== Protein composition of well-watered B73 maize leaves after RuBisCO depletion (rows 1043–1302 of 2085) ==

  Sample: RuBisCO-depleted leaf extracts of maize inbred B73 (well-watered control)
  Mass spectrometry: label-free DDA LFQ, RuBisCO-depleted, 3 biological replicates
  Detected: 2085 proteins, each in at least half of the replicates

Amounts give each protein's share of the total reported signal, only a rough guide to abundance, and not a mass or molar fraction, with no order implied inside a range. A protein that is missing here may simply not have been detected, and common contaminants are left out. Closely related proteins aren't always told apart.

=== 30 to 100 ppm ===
  A0A096SZL3 DNAJ heat shock N-terminal domain-containing protein
  A0A096TWZ2 Long-chain-fatty-acid-CoA ligase-like protein
  A0A096UGL9 Exportin-2
  A0A1D6DYL3 Polyadenylate-binding protein RBP45C
  A0A1D6E0R1 Clathrin interactor EPSIN 1
  A0A1D6EPN2 Ubiquitin receptor RAD23c
  A0A1D6F2N8 Nuclear pore complex protein NUP98A
  A0A1D6FJA8 60S ribosomal protein L28-1
  A0A1D6GCT3 Pentatricopeptide repeat-containing protein
  A0A1D6HSP3 Uncharacterized protein
  A0A1D6HWS1 Dirigent protein
  A0A1D6I0G7 Polyadenylate-binding protein
  A0A1D6I5W1 ARP protein (REF)
  A0A1D6ILN8 Protein transport protein SEC31 homolog B
  A0A1D6J0P9 Tyrosyl-tRNA synthetase
  A0A1D6JMZ6 Glutathione transferase31
  A0A1D6JSN1 T-complex protein 1 subunit gamma
  A0A1D6KML8 Thioredoxin family protein
  A0A1D6LEN8 MA3 domain-containing protein
  A0A1D6LKF6 Serine/threonine-protein phosphatase 2A 65 kDa regulatory subunit A beta isoform
  A0A1D6M0I9 Carboxypeptidase
  A0A1D6N6M3 Ribosomal protein
  A0A1D6QCG6 T-complex protein 1 subunit alpha
  A0A1D6QRC6 Fumarylacetoacetase
  A0A1D6QSG2 Cullin-associated NEDD8-dissociated protein 1
  ABP4/ABP5 Auxin-binding protein 4
  ALS1/ALS2 Acetolactate synthase 1, chloroplastic
  AMADH1B Aminoaldehyde dehydrogenase 1b
  ANT2/ANT1 ADP,ATP carrier protein 2, mitochondrial
  B4F8R5 Putative beta-D-xylosidase 7
  B4F8T3 Senescence/dehydration-associated protein-related
  B4FAF8 Alba DNA/RNA-binding protein
  B4FB54 Non-specific lipid-transfer protein
  B4FBB9 protein-serine/threonine phosphatase
  B4FBP0 T-complex protein 1 subunit eta
  B4FBW5 Mannitol dehydrogenase
  B4FEE3 60S ribosomal protein L27
  B4FH57 Elongation factor Tu
  B4FH99 Thylakoid lumenal protein TL20.3 chloroplastic
  B4FHJ2 Xylose isomerase
  B4FIB2 Ras-related protein RABA1d
  B4FK00 ADP-ribosylation factor GTPase-activating protein AGD10
  B4FL83 Putative uridine nucleosidase 2
  B4FLV6 Protein translation factor SUI1 homolog 2
  B4FMF7 Aldose 1-epimerase
  B4FMV3 V-type proton ATPase subunit G
  B4FP01 Diphosphocytidyl methyl erythritol synthase1
  B4FQL1 3-hydroxyisobutyryl-CoA hydrolase-like protein 3 mitochondrial
  B4FQP4 4-coumarate--CoA ligase 1
  B4FRG1 14-3-3-like protein
  B4FRH5 Succinate--CoA ligase
  B4FTC8 Fatty acid biosynthesis1
  B4FTW4 Polyadenylate-binding protein RBP45C
  B4FX25 Putative UDP-arabinopyranose mutase 5
  B4G0R1 Nucleoside diphosphate kinase
  B4G124 26S protease regulatory subunit 8 homolog B
  B4G1R3 Ras-related protein RABH1b
  B4G1Z5 Indole-3-glycerol phosphate synthase chloroplastic
  B4G206 DNA-(Apurinic or apyrimidinic site) lyase 2
  B6SP99 Photosynthetic NDH subunit of subcomplex B 1 chloroplastic
  B6SZS2 40S ribosomal protein S9
  B6T2Y5 S-formylglutathione hydrolase
  B6T346 THO complex subunit 4B
  B6T5N2 Glutathione peroxidase
  B6T6V5 Ubiquitin carboxyl-terminal hydrolase 6
  B6T8U0 Plasminogen activator inhibitor 1 RNA-binding protein
  B6TH42 60S ribosomal protein L9-1
  B6THH7 Isoamyl acetate-hydrolyzing esterase
  B6TMW7 Transaminase/ transferase, transferring nitrogenous groups
  B6TNT9 Ubiquilin-1
  B6TQL6 Nascent polypeptide-associated complex alpha subunit-like protein
  B6TQX4 Auxin-repressed 12.5 kDa protein
  C0P2M7 Coatomer subunit zeta-2
  C0P317 Phosphoenolpyruvate/phosphate translocator 1 chloroplastic
  C0P3Z8 Ubiquitin-conjugating enzyme E2 variant 1C
  C0P406 Vesicle-fusing ATPase
  C0P4T5 Aspartate--tRNA ligase 2 cytoplasmic
  C0PDG3 Heat shock protein 90-6 mitochondrial
  C0PFG4 Alpha/beta-Hydrolases superfamily protein
  C0PHF1 AP-4 complex subunit epsilon
  C0PK04 Soluble inorganic pyrophosphatase 2
  C0PNG7 Trigger factor
  C4IZS6 Amidase 1
  C4J410 Heat shock 70 kDa protein
  C4JA40 Phosphoribosylformylglycinamidine cyclo-ligase
  G3K3T1 GTP-binding protein TypA
  IN2-1 Protein IN2-1
  K7V8L3 S-adenosyl-L-methionine-dependent methyltransferase superfamily protein
  K7WHC8 Blue fluorescent1
  LOC100127507 Abscisic acid stress ripening5
  LOC100191165 2-dehydro-3-deoxyphosphooctonate aldolase 2
  LOC100191713 Uncharacterized protein
  LOC100192580 Eukaryotic translation initiation factor 3 subunit G
  LOC100193266 p-loop containing nucleoside triphosphate hydrolase superfamily protein
  LOC100193286 Putative fructokinase-6 chloroplastic
  LOC100193297 Protein LRP16
  LOC100193485 26S proteasome non-ATPase regulatory subunit 11-like protein
  LOC100193491 Malate dehydrogenase
  LOC100193503 ATP-dependent RNA helicase DBP5
  LOC100193663 Malate dehydrogenase
  LOC100217238 Glycosyltransferase
  LOC100272455 Calmodulin
  LOC100272718 Clavaminate synthase-like protein
  LOC100272818 Aspartyl protease AED1
  LOC100272895 Thioredoxin M1 chloroplastic
  LOC100272913 Fructose-bisphosphate aldolase
  LOC100273230 Dirigent protein
  LOC100273340 Glycine cleavage system H protein
  LOC100273366 50S ribosomal protein L15 chloroplastic
  LOC100273445 PBA1 homolog1
  LOC100274039 Early nodulin-like protein 16
  LOC100274270 Ribosomal protein L19
  LOC100274316 IAA-amino acid hydrolase ILR1-like 4
  LOC100274537 Glutamyl-tRNA(Gln) amidotransferase subunit C, chloroplastic/mitochondrial
  LOC100277067 2-oxoglutarate (2OG) and Fe(II)-dependent oxygenase superfamily protein
  LOC100278440 Thioredoxin superfamily protein
  LOC100279149 Alanine aminotransferase10
  LOC100279565 Pyruvate phosphate dikinase regulatory protein 2
  LOC100280410 Chlorophyll a-b binding protein, chloroplastic
  LOC100280852 Putative thioredoxin superfamily protein
  LOC100281068 Fructose-1,6-bisphosphatase
  LOC100281924 ATP synthase subunit delta chloroplastic
  LOC100282023 Peptide-methionine (R)-S-oxide reductase
  LOC100282124 Peroxidase
  LOC100282160 CBS domain containing protein
  LOC100282242 AIG2-like protein
  LOC100282376 Glucose-6-phosphate 1-epimerase
  LOC100282948 ATP-citrate synthase
  LOC100283867 GDP-L-fucose synthase 1
  LOC100284027 Carnitine racemase/ catalytic
  LOC100284565 Stem 28 kDa glycoprotein
  LOC100284612 4-methyl-5-thiazole monophosphate biosynthesis protein
  LOC100284847 Photosystem I reaction center subunit V chloroplastic
  LOC100285183 Subtilisin-like protease
  LOC100285469 Ribosome-like protein
  LOC100285503 Chlorophyll A-B binding family protein
  LOC100285831 Cortical cell-delineating protein
  LOC100285900 Mitochondrial import inner membrane translocase subunit Tim10
  LOC100381273 CHL-CPN10
  LOC100382451 30S ribosomal protein S6 alpha chloroplastic
  LOC100383093 Fasciclin-like arabinogalactan protein 10
  LOC100384793 Alanine aminotransferase9
  LOC100422791 Nascent polypeptide-associated complex subunit beta
  LOC103627361 60S ribosomal protein L6
  LOC103631778 Alanine--glyoxylate aminotransferase 2 homolog 1 mitochondrial
  LOC103639292 Heterogeneous nuclear ribonucleoprotein 1
  LOC103653672 Oxygen evolving enhancer protein 3
  LOC103654352 Signal recognition particle 54 kDa protein chloroplastic
  LOC105667212 Nascent polypeptide-associated complex subunit beta
  LOC542177 Pyruvate kinase
  LOC542505 Peroxidase
  LOC732754 Cysteine proteinase inhibitor
  LOX5 Lipoxygenase
  mis1 Putative aldehyde dehydrogenase MIS1
  ndhJ NAD(P)H-quinone oxidoreductase subunit J, chloroplastic
  NIR Ferredoxin--nitrite reductase, chloroplastic
  O49975 MEK homolog1
  OPR8 12-oxo-phytodienoic acid reductase8
  P23444 Histone H1
  pco103560(319) Protein P21
  PDIL2-2 Protein disulfide isomerase7
  PURA Adenylosuccinate synthetase, chloroplastic
  RP-P0 Large ribosomal subunit protein uL10
  RPL10 Large ribosomal subunit protein uL16
  rps12-A Small ribosomal subunit protein uS12cz/uS12cy
  RPS13_2 30S ribosomal protein S13 chloroplastic
  SPS3_3 Putative solanesyl-diphosphate synthase 3, chloroplastic
  TATA Sec-independent protein translocase protein TATA, chloroplastic
  THI1-2 Thiamine thiazole synthase 2, chloroplastic
  TIP1-1 Aquaporin TIP1-1
  TMT Gamma-tocopherol methyltransferase
  vip3 Prefoldin subunit 4
  ZEAMMB73_Zm00001d002815 NAD(P)H-quinone oxidoreductase subunit M chloroplastic
  ZEAMMB73_Zm00001d002880 3-isopropylmalate dehydrogenase
  ZEAMMB73_Zm00001d003393 Plant UBX domain-containing protein 4
  ZEAMMB73_Zm00001d003839 Uncharacterized protein
  ZEAMMB73_Zm00001d004942 Uncharacterized protein
  ZEAMMB73_Zm00001d005391 Cysteine proteinases superfamily protein
  ZEAMMB73_Zm00001d005973 Carboxypeptidase
  ZEAMMB73_Zm00001d006036 Heat shock 70 kDa protein 9 mitochondrial
  ZEAMMB73_Zm00001d007757 DEAD-box ATP-dependent RNA helicase 52
  ZEAMMB73_Zm00001d007858 Pyridoxal reductase chloroplastic
  ZEAMMB73_Zm00001d009445 Double-stranded DNA-binding family protein
  ZEAMMB73_Zm00001d009613 Protease Do-like 1 chloroplastic
  ZEAMMB73_Zm00001d009738 Tubulin gamma-2 chain
  ZEAMMB73_Zm00001d009796 Prefoldin 6
  ZEAMMB73_Zm00001d010744 Folate gamma-glutamyl hydrolase
  ZEAMMB73_Zm00001d011649 Glycosyltransferase
  ZEAMMB73_Zm00001d012161 60S ribosomal protein L5-1 homolog b
  ZEAMMB73_Zm00001d013261 Cysteine protease 1
  ZEAMMB73_Zm00001d013505 Proteasome subunit beta
  ZEAMMB73_Zm00001d013667 Methyl-CpG-binding domain-containing protein 11
  ZEAMMB73_Zm00001d016144 Chalcone-flavonone isomerase family protein
  ZEAMMB73_Zm00001d016860 Glutathione S-transferase Z1
  ZEAMMB73_Zm00001d016943 Photosynthetic NDH subunit of lumenal location 2 chloroplastic
  ZEAMMB73_Zm00001d017118 Protein HHL1 chloroplastic
  ZEAMMB73_Zm00001d017769 Ornithine carbamoyltransferase chloroplastic
  ZEAMMB73_Zm00001d018618 Peroxidase
  ZEAMMB73_Zm00001d018954 Rhicadhesin receptor
  ZEAMMB73_Zm00001d019568 Phosphoglucosamine mutase family protein
  ZEAMMB73_Zm00001d020306 Strictosidine synthase 3
  ZEAMMB73_Zm00001d020419 DNA repair protein RAD23
  ZEAMMB73_Zm00001d021445 60S ribosomal protein L14-1
  ZEAMMB73_Zm00001d021690 Hydrolase, hydrolyzing O-glycosyl compounds
  ZEAMMB73_Zm00001d022513 Elongation factor 1-beta 2
  ZEAMMB73_Zm00001d023423 ACT domain-containing protein ACR12
  ZEAMMB73_Zm00001d023802 Heat shock 70 kDa protein 6 chloroplastic
  ZEAMMB73_Zm00001d023973 Cysteine proteinases superfamily protein
  ZEAMMB73_Zm00001d025258 Dihydrolipoyllysine-residue succinyltransferase component of 2-oxoglutarate dehydrogenase complex
  ZEAMMB73_Zm00001d025571 DUF4057 domain-containing protein
  ZEAMMB73_Zm00001d025801 Polyadenylate-binding protein
  ZEAMMB73_Zm00001d026573 Methylthioribose kinase
  ZEAMMB73_Zm00001d027342 mitochondrial import inner membrane translocase subunit Tim9
  ZEAMMB73_Zm00001d027533 LysM domain-containing GPI-anchored protein 2
  ZEAMMB73_Zm00001d028662 Arginine biosynthesis bifunctional protein ArgJ, chloroplastic
  ZEAMMB73_Zm00001d029502 Glucose-6-phosphate 1-dehydrogenase
  ZEAMMB73_Zm00001d030859 Serine hydroxymethyltransferase
  ZEAMMB73_Zm00001d030968 Flowering locus K homology domain
  ZEAMMB73_Zm00001d031267 Aldolase-type TIM barrel family protein
  ZEAMMB73_Zm00001d031473 Aminoacylase-1
  ZEAMMB73_Zm00001d031799 3-beta hydroxysteroid dehydrogenase/isomerase
  ZEAMMB73_Zm00001d032282 Aminopeptidase
  ZEAMMB73_Zm00001d032649 Putative prefoldin subunit 5
  ZEAMMB73_Zm00001d032760 60S ribosomal protein L21-1
  ZEAMMB73_Zm00001d032804 Inosine triphosphate pyrophosphatase
  ZEAMMB73_Zm00001d034017 Exhydrolase II
  ZEAMMB73_Zm00001d034248 Chloroplast thylakoid membrane
  ZEAMMB73_Zm00001d034479 Histone H1
  ZEAMMB73_Zm00001d034828 Nucleic acid-binding proteins superfamily
  ZEAMMB73_Zm00001d034969 Acyl-CoA N-acyltransferase (NAT) superfamily protein
  ZEAMMB73_Zm00001d035646 Protein kinase
  ZEAMMB73_Zm00001d037521 Acyl-coenzyme A oxidase 4 peroxisomal
  ZEAMMB73_Zm00001d037681 Vegetative storage protein 2
  ZEAMMB73_Zm00001d038021 ARM repeat superfamily protein
  ZEAMMB73_Zm00001d038699 O-methyltransferase ZRP4
  ZEAMMB73_Zm00001d039575 1-aminocyclopropane-1-carboxylate oxidase
  ZEAMMB73_Zm00001d039904 Protein SUPPRESSOR OF K(+) TRANSPORT GROWTH DEFECT 1
  ZEAMMB73_Zm00001d040257 T-complex protein 1 subunit beta
  ZEAMMB73_Zm00001d042512 Ribonuclease 2
  ZEAMMB73_Zm00001d042620 NAD(P)H-quinone oxidoreductase subunit N chloroplastic
  ZEAMMB73_Zm00001d043195 Metacaspase-6
  ZEAMMB73_Zm00001d045228 Cysteine proteinases superfamily protein
  ZEAMMB73_Zm00001d045539 Acyl-CoA-binding protein
  ZEAMMB73_Zm00001d045559 Binding partner of ACD11 1
  ZEAMMB73_Zm00001d046135 Protein DJ-1 homolog B
  ZEAMMB73_Zm00001d047897 Protein TOPLESS
  ZEAMMB73_Zm00001d048947 Pathogenesis-related protein3
  ZEAMMB73_Zm00001d048954 GDP-mannose 3,5-epimerase 2 isoform 1
  ZEAMMB73_Zm00001d049187 6-phosphogluconate dehydrogenase, decarboxylating
  ZEAMMB73_Zm00001d049380 Putative aminotransferase class III superfamily protein
  ZEAMMB73_Zm00001d049858 Import inner membrane translocase subunit Tim8
  ZEAMMB73_Zm00001d050130 IMP dehydrogenase
  ZEAMMB73_Zm00001d051203 ATP-dependent Clp protease proteolytic subunit
  ZEAMMB73_Zm00001d051392 Glutathione peroxidase
  ZEAMMB73_Zm00001d051923 GDSL esterase/lipase LTL1
  ZEAMMB73_Zm00001d052651 Xyloglucan endotransglucosylase/hydrolase
  ZEAMMB73_Zm00001d052721 Ubiquitin family protein
  ZEAMMB73_Zm00001d053007 Uncharacterized protein
  ZEAMMB73_Zm00001d053067 NAD(P)-binding Rossmann-fold superfamily protein
  ZEAMMB73_Zm00001d053979 SWIB/MDM2 domain superfamily protein